# Homo sapiens Peptidyl-prolyl cis-trans isomerase E (PPIE) (entries 1 to 217 of 651)

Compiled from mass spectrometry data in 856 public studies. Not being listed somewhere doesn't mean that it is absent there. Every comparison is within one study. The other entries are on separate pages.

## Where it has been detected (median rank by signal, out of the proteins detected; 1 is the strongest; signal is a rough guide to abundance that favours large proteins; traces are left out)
- olfactory neuroepithelial cells | no. 390 of 2900 (1 study)
- brain organoids (Homo sapiens with Oropouche virus) | no. 600 of 5200 (1 study)
- soleus muscle | no. 700 of 5800 (1 study)
- CuFi-5 cells | no. 560 of 3700 (1 study)
- Mast97 cells | no. 900 of 8700 (1 study)
- KCNR cells | no. 960 of 8700 (1 study)
- T-ALL cells | no. 890 of 7500 (1 study)
- anterior lens capsule | no. 790 of 5500 (1 study)
- OPM-2 cells | no. 1000 of 8100 (1 study)
- intracellular in epithelial cells (Pseudomonas aeruginosa with Homo sapiens) | no. 750 of 4200 (1 study)
- MAST109 cells | no. 1100 of 8700 (1 study)
- differentiated neural progenitor cells | no. 910 of 5900 (1 study)
- N/TERT-1 keratinocytes | no. 980 of 6900 (1 study)
- HaCaT cells (Homo sapiens with Human alphaherpesvirus 1) | no. 910 of 5800 (1 study)
- LP-1 cells | no. 1100 of 8100 (1 study)
- H4 cells | no. 890 of 5100 (1 study)
- pancreatic β-like cell spheroids | no. 610 of 2400 (1 study)
- NCI-H292 cells | no. 980 of 6000 (1 study)
- MelJuSo cells | no. 1100 of 6700 (1 study)
- COR-L24 cells | no. 1300 of 8500 (1 study)
- TEX cells | no. 1200 of 6800 (1 study)
- LPS141 cells | no. 1200 of 6600 (1 study)
- myocardium | no. 1100 of 6000 (1 study)
- 1BR3-hTERT cells | no. 1300 of 7400 (1 study)
- OCI-Ly1 cells | no. 1400 of 7900 (1 study)
- THP-1 cells (Homo sapiens with Semliki Forest virus) | no. 1100 of 4900 (1 study)
- Merkel cell carcinoma xenograft tumor (Homo sapiens with Mus musculus) | no. 1600 of 11000 (1 study)
- THP-1 macrophages (Homo sapiens with Vaccinia virus) | no. 1300 of 7200 (1 study)
- THP-1 cells | no. 1000 of 4400 (18 studies, middle half 710 to 1200)
- HMC3 cells | no. 1400 of 8100 (2 studies, 680 to 2100)
- OV81.2 cells | no. 1300 of 7200 (1 study)
- K029A cells | no. 1300 of 6600 (1 study)
- imBMEP-A cells | no. 970 of 3500 (1 study)
- iPSC-derived cardiomyocytes | no. 1300 of 6400 (4 studies, 140 to 2300)
- SK-MEL-2 cells | no. 1300 of 6600 (1 study)
- microglia | no. 1400 of 7200 (1 study)
- OV231 cells | no. 1400 of 7200 (1 study)
- HK-2 cells | no. 1100 of 4600 (2 studies, 1100 to 1200)
- HT-29 cells | no. 1500 of 7500 (5 studies, 1400 to 2200)
- OVCAR-8 cells | no. 1400 of 6300 (2 studies, 1100 to 1700)
- OVCAR-3 cells | no. 1700 of 8700 (2 studies, 1500 to 1800)
- renal proximal tubular epithelial cells | no. 1600 of 7500 (1 study)
- BEAS-2B cells | no. 1300 of 5100 (2 studies, 970 to 1600)
- renal proximal tubular epithelial cells (Homo sapiens with BK polyomavirus) | no. 1600 of 7500 (1 study)
- embryoid bodies | no. 1600 of 7200 (1 study)
- SW620 cells | no. 1500 of 6700 (4 studies, 1400 to 2100)
- induced regulatory T cells | no. 1100 of 3500 (1 study)
- hematopoietic stem cells | no. 1100 of 3500 (1 study)
- GAMG cells | no. 1600 of 7000 (2 studies, 1000 to 2200)
- prostate cancer cells | no. 1600 of 7100 (3 studies, 1100 to 2800)
- VL-17A cells | no. 1500 of 6100 (1 study)
- NCI-H1568 cells | no. 1600 of 7200 (1 study)
- MNT-1 cells | no. 1500 of 5800 (2 studies, 720 to 2200)
- SNU-C5 cells | no. 1700 of 8000 (1 study)
- SET-2 cells | no. 1500 of 5900 (1 study)
- pancreatic cancer cells | no. 1500 of 6300 (3 studies, 1500 to 2800)
- aortic endothelial cells | no. 1800 of 8600 (1 study)
- SNU-C5 cells (Homo sapiens with Escherichia coli) | no. 1900 of 9100 (1 study)
- adipose tissue mast cells | no. 1100 of 3000 (1 study)
- THP-1 macrophages | no. 1400 of 4800 (9 studies, middle half 1100 to 1600)
- SH-SY5Y cells | no. 1700 of 7500 (13 studies, middle half 1000 to 2400)
- urothelial cells | no. 1700 of 7500 (1 study)
- NALM-6 cells | no. 1800 of 8100 (1 study)
- UT-7 cells | no. 1500 of 5900 (1 study)
- NCI-H929 cells | no. 1900 of 8500 (1 study)
- K562 cells | no. 1600 of 6000 (22 studies, middle half 1200 to 2000)
- LX-2 cells | no. 1700 of 7300 (2 studies, 1600 to 1800)
- intermediate monocytes | no. 1300 of 4100 (1 study)
- colon organoids | no. 1400 of 4800 (2 studies, 1300 to 1500)
- JJN-3 cells | no. 1900 of 8400 (1 study)
- chronic lymphocytic leukemia cells | no. 1300 of 4000 (2 studies, 660 to 1900)
- HEK293 cells | no. 1700 of 6700 (38 studies, middle half 1400 to 2400)
- urothelial cells (Homo sapiens with BK polyomavirus) | no. 1800 of 7500 (1 study)
- BeWo b30 cells | no. 1300 of 4000 (1 study)
- A375R cells | no. 1600 of 5600 (1 study)
- foreskin fibroblasts | no. 1800 of 7200 (1 study)
- hESC-derived organoids | no. 1800 of 7200 (1 study)
- GSC456 glioblastoma stem cells | no. 1800 of 7000 (1 study)
- RC-K8 cells | no. 1900 of 7800 (1 study)
- Jurkat cells | no. 1700 of 6200 (17 studies, middle half 1500 to 1900)
- AMO-1 cells | no. 1300 of 3900 (2 studies, 900 to 1800)
- Huh7 xenograft tumor (Homo sapiens with Mus musculus) | no. 1400 of 4400 (1 study)
- Panc-1 cells | no. 1600 of 5900 (5 studies, 1200 to 3100)
- lung endothelial cells | no. 2000 of 8500 (1 study)
- mobilized peripheral blood CD34+ cells | no. 2000 of 8300 (1 study)
- KARPAS-45 cells | no. 1200 of 3400 (1 study)
- EBC-1 cells | no. 1500 of 5000 (2 studies, 1100 to 2000)
- BT-20 cells | no. 1700 of 6000 (2 studies, 1300 to 2000)
- brain endothelial cells | no. 2000 of 8500 (1 study)
- acute myeloid leukemia cells | no. 1400 of 4300 (1 study)
- kidney endothelial cells | no. 2000 of 8500 (1 study)
- endothelial colony forming cells | no. 2000 of 8300 (1 study)
- A549-hACE2 cells (Homo sapiens with Severe acute respiratory syndrome coronavirus 2) | no. 1800 of 6700 (1 study)
- A549-hACE2 cells | no. 1800 of 6700 (1 study)
- TIG-3 cells | no. 1800 of 6700 (1 study)
- HEL92.1.7 cells | no. 1700 of 5800 (1 study)
- adrenal gland | no. 1700 of 5600 (2 studies, 1000 to 2300)
- HL-60 cells | no. 1600 of 5400 (5 studies, 1200 to 2800)
- HD-MB03 cells | no. 1500 of 4300 (2 studies, 1200 to 1700)
- BT-474 cells | no. 1700 of 6100 (3 studies, 1700 to 2300)
- Flp-In 293 cells | no. 1900 of 7700 (1 study)
- Mono-Mac-6 cells | no. 1700 of 6000 (1 study)
- HAP1 cells | no. 1900 of 7000 (10 studies, middle half 1600 to 2500)
- neuroblastoma cells | no. 1400 of 3800 (1 study)
- B-ALL cells | no. 950 of 1800 (1 study)
- iPSC-derived neuronal cells | no. 2000 of 7600 (1 study)
- THP-1 cells (Homo sapiens with Mycobacterium marinum) | no. 1200 of 3100 (1 study)
- MM6 cells | no. 1700 of 5900 (1 study)
- Flp-In T-REx 293 cells | no. 2100 of 8300 (1 study)
- liver endothelial cells | no. 2100 of 8400 (1 study)
- KYSE-270 cells | no. 2100 of 8300 (1 study)
- Ewing sarcoma cells | no. 2000 of 7300 (1 study)
- T-REx-293 cells | no. 1900 of 7100 (2 studies, 1600 to 2300)
- HSC-6 cells | no. 1300 of 3200 (1 study)
- lymphoma cell lines | no. 2200 of 9100 (1 study)
- pancreatic cancer cell lines | no. 1400 of 3500 (1 study)
- A375 cells | no. 1800 of 6100 (11 studies, middle half 1600 to 2000)
- gastric cancer cell lines | no. 2000 of 7500 (1 study)
- CD4+ T cells | no. 2100 of 7700 (2 studies, 990 to 3100)
- SW480 cells | no. 2000 of 6900 (7 studies, 1400 to 3600)
- ABC-1 cells | no. 1400 of 3300 (1 study)
- cardiac endothelial cells | no. 2200 of 8400 (1 study)
- SK-BR-3 cells | no. 1800 of 5600 (3 studies, 650 to 3900)
- PL-21 cells | no. 1800 of 5700 (1 study)
- DAOY cells | no. 1800 of 5900 (2 studies, 1200 to 2400)
- MCF10A cells | no. 2000 of 6800 (6 studies, 200 to 3800)
- mammary epithelial and breast cancer cell lines | no. 1600 of 4300 (1 study)
- osteosarcoma cells | no. 2000 of 7100 (1 study)
- activated CD4+ T cells | no. 1400 of 3400 (1 study)
- 22Rv1 cells | no. 1700 of 5100 (9 studies, middle half 970 to 2000)
- Hs 578T cells | no. 1800 of 5600 (2 studies, 1400 to 2300)
- luminal progenitor cells | no. 1900 of 5800 (1 study)
- HEL cells | no. 1800 of 5500 (1 study)
- RCC4 cells | no. 1900 of 6300 (1 study)
- ACH-3P cells | no. 1200 of 2600 (1 study)
- NCI-H23 cells | no. 1900 of 6100 (2 studies, 1400 to 2400)
- HEK293 Flp-In cells | no. 2300 of 8400 (1 study)
- RKO cells | no. 2100 of 7000 (5 studies, 1600 to 2500)
- pleura | no. 1800 of 5500 (1 study)
- breast tumor | no. 1700 of 4700 (2 studies, 1500 to 1900)
- lymph node perfusate | no. 950 of 1500 (1 study)
- A431 cells | no. 1900 of 6200 (4 studies, 1400 to 2700)
- thymus | no. 1400 of 3100 (1 study)
- WI-38 cells | no. 1300 of 2500 (1 study)
- blood outgrowth endothelial cells | no. 2300 of 8300 (1 study)
- iPSC-derived neural cells | no. 2300 of 8300 (1 study)
- OCI-AML3 cells | no. 1800 of 5100 (2 studies, 1400 to 2100)
- LS174T cells | no. 1700 of 4700 (2 studies, 1600 to 1900)
- TT cells | no. 2300 of 8100 (1 study)
- HFFF-TERT fibroblasts (Homo sapiens with Human betaherpesvirus 5) | no. 2100 of 7000 (2 studies, 1900 to 2400)
- PANC-1 and stellate cell co-culture | no. 1200 of 2200 (1 study)
- NCH82 cells | no. 1300 of 2600 (1 study)
- colon cancer cells | no. 2000 of 6100 (1 study)
- RPMI-8226 cells | no. 2000 of 6200 (2 studies, 1500 to 2500)
- MD55A3 cells | no. 2200 of 7700 (1 study)
- NB4 cells | no. 1800 of 4900 (2 studies, 1700 to 1900)
- SKOV3-IP1 cells | no. 2000 of 6300 (1 study)
- CD4+CCR6+ T cells | no. 1800 of 5000 (1 study)
- SKM-1 cells | no. 2000 of 6000 (1 study)
- leukemic stem/progenitor cells | no. 2300 of 7800 (1 study)
- MDA-MB-468 cells | no. 2000 of 6200 (4 studies, 1500 to 3100)
- PLB-985 cells | no. 2000 of 5900 (1 study)
- KM12C cells | no. 2100 of 6800 (1 study)
- naive T cells | no. 1900 of 5400 (1 study)
- SW48 cells | no. 1500 of 3400 (1 study)
- H1299 cells | no. 2000 of 5900 (2 studies, 1700 to 2300)
- cultured cancer cells | no. 2400 of 8300 (1 study)
- HaCaT cells | no. 2400 of 8400 (3 studies, 910 to 2600)
- peripheral blood AML blasts | no. 1900 of 5500 (1 study)
- DLD-1 cells | no. 1900 of 5200 (6 studies, 1300 to 4200)
- MV4-11 cells | no. 2100 of 6700 (5 studies, 2000 to 2700)
- choroid plexus organoids | no. 2100 of 6300 (1 study)
- MM.1S cells | no. 2000 of 5600 (8 studies, middle half 1300 to 2200)
- HCT116 cells | no. 2000 of 5600 (30 studies, middle half 1800 to 2400)
- Ewing sarcoma xenograft tumors (Homo sapiens with Mus musculus) | no. 2000 of 5600 (1 study)
- HEK293T cells | no. 2000 of 5700 (36 studies, middle half 1600 to 2300)
- LM2 cells | no. 2300 of 7400 (1 study)
- EOL-1 cells | no. 2000 of 5900 (1 study)
- MDA-MB-415 cells | no. 1700 of 4000 (1 study)
- MCF-7 cells | no. 2000 of 5900 (23 studies, middle half 1500 to 2400)
- exocrine pancreas | no. 2200 of 6700 (1 study)
- EA.hy926 cells | no. 2400 of 7900 (2 studies, 1700 to 3000)
- HUVEC | no. 2300 of 7500 (4 studies, 1800 to 2800)
- Expi293F cells | no. 1600 of 3400 (1 study)
- PEO1 cells | no. 2100 of 6300 (1 study)
- fibroblasts (Homo sapiens with human cytomegalovirus) | no. 2200 of 6600 (1 study)
- Hep3B2.1-7 cells | no. 2200 of 6600 (1 study)
- umbilical vein endothelial cells | no. 2000 of 5600 (4 studies, 1600 to 2200)
- OKF6/TERT1 cells | no. 1700 of 4100 (1 study)
- Huh7 cells | no. 2300 of 7400 (9 studies, middle half 1500 to 3200)
- WM239A cells | no. 2300 of 7200 (1 study)
- H460 cells | no. 1900 of 4800 (2 studies, 1800 to 2000)
- ECRF24 cells | no. 1600 of 3300 (1 study)
- U937 cells | no. 2100 of 5800 (5 studies, 1900 to 3600)
- Caki-1 cells | no. 1600 of 3400 (1 study)
- glioblastoma primary cells | no. 1500 of 3200 (1 study)
- A549 cells (Homo sapiens with Influenza A virus) | no. 2300 of 7100 (4 studies, 1600 to 2700)
- MOLT-4 cells | no. 2000 of 5600 (2 studies, 1800 to 2200)
- MIA PaCa-2 cells | no. 2100 of 5600 (10 studies, middle half 1700 to 2500)
- SNU-423 cells | no. 2200 of 6600 (1 study)
- KM12SM cells | no. 2200 of 6700 (1 study)
- memory T cells | no. 2000 of 5500 (1 study)
- iPSC-derived midbrain progenitor cells | no. 2300 of 6700 (1 study)
- SCaBER cells | no. 2000 of 5400 (1 study)
- VCaP cells | no. 2200 of 6300 (2 studies, 2000 to 2400)
- H1792 cells | no. 1500 of 2900 (1 study)
- Capan-2 cells | no. 1900 of 4900 (1 study)
- LM3 cells | no. 2000 of 5300 (1 study)
- U2OS cells | no. 2100 of 5900 (16 studies, middle half 1800 to 2400)
- SK-N-BE(2) cells | no. 2200 of 6600 (2 studies, 2000 to 2500)
- C1R cells | no. 1300 of 2200 (1 study)
- BE(2)-C cells | no. 2400 of 7400 (1 study)
- LN-229 cells | no. 1500 of 2900 (1 study)
- coronary artery endothelial cells | no. 1900 of 4800 (2 studies, 1700 to 2200)
- OCI-AML2 cells | no. 2200 of 6100 (1 study)
- MOLM-13 cells | no. 2100 of 5800 (3 studies, 2000 to 2700)
- peripheral blood mononuclear cells | no. 2200 of 6100 (4 studies, 1400 to 3600)